## Splicing regulatory glutamic acid and lysine rich protein 1 (SREK1) in Sus scrofa

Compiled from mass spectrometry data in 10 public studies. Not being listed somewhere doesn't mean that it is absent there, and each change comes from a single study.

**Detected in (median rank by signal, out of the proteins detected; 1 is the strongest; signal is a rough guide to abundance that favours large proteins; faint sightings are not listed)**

  pancreatic ductal organoids — #1400 of 8300 (1 study)
  pituitary gland — #2000 of 6400 (1 study)
  pancreas — #2300 of 6500 (2 studies, 2000 to 2500)
  liver — #2200 of 5600 (1 study)
  endometrium — #2100 of 5100 (1 study)
  anterior pituitary cells — #2700 of 6400 (1 study)
  granulosa cells — #1900 of 3100 (1 study)
  lung — #2400 of 4600 (1 study)
  longissimus dorsi muscle — #2600 of 5100 (1 study)